Clathrin light chain (CTHT_0067810), Chaetomium thermophilum

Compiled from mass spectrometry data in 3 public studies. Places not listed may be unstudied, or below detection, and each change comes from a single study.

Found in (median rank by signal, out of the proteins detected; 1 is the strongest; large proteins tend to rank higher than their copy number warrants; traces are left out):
cultured cells [rank 1200 of 5000 (1 study)]
mycelium [rank 1300 of 3700 (1 study)]

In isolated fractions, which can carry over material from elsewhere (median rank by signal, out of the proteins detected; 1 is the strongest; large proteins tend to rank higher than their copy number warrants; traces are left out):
cultured cells, high-molecular-weight SEC fractions [rank 360 of 3000 (1 study)]